## TG 14:0_16:0_22:6

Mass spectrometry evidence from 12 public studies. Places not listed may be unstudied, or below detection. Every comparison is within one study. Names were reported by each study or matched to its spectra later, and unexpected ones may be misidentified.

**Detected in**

- blood plasma (Homo sapiens)  1 study
- bone (Homo sapiens)  1 study
- HCT116 spheroids (Homo sapiens)  1 study
- HT-29 spheroids (Homo sapiens)  1 study
- U2OS cells (Homo sapiens)  1 study
- white adipose tissue (Homo sapiens)  1 study
- basal ganglia (Mus musculus)  1 study
- cerebellum (Mus musculus)  1 study
- cerebral cortex (Mus musculus)  1 study
- hippocampus (Mus musculus)  1 study
- hypothalamus (Mus musculus)  1 study
- medulla (Mus musculus)  1 study
- midbrain (Mus musculus)  1 study
- olfactory bulb (Mus musculus)  1 study
- pons (Mus musculus)  1 study
- thalamus (Mus musculus)  1 study
- retina (Mus musculus)  1 study
- blood plasma (Mus musculus)  1 study
- heart (Mus musculus)  1 study
- liver (Mus musculus)  1 study
- liver tumor (Mus musculus)  1 study
- perigonadal white adipose tissue (Mus musculus)  1 study

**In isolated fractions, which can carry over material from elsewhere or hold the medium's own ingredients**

- heart, mitochondria (Mus musculus)  1 study

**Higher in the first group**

- lauric acid-rich diet vs normal chow, both with vehicle — plasma of female mice with experimental autoimmune encephalomyelitis — 1.9× (n=9)
- alpha-eleostearic acid (50 uM, 24 h) vs vehicle, in RPMI — mouse pancreatic ductal adenocarcinoma mPDAC1 cells cultured in RPMI — 15× (n=3)
- alpha-eleostearic acid (50 uM, 24 h) vs vehicle, in TIFM — mouse pancreatic ductal adenocarcinoma mPDAC1 cells cultured in tumor interstitial fluid medium (TIFM) — 39× (n=3)
- tung oil-BSA vs fatty acid-free BSA, cells in TIFM — mouse mPDAC1 pancreatic cancer cells cultured in TIFM (tumor interstitial fluid medium) — quantified only in TIFM tung oil (n=3)
- dimerizer (24 h) vs untreated — human U2OS osteosarcoma cells expressing Dmr-PERK — 2× (n=3)

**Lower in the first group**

- adipocyte-specific ATGL knockout vs control — perigonadal white adipose tissue of adult mice — 2.9× (n=4)